## Glycine max LOC100527505 – Protein groES [C6T4J1]

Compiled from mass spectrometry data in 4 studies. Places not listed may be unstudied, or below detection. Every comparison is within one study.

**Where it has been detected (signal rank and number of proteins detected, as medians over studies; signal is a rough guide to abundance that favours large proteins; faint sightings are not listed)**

root: #470 of 5500 (1 study)
radicle: #1300 of 3100 (1 study)
alternative protein food: #1900 of 4300 (1 study)
seed: #1800 of 3500 (1 study)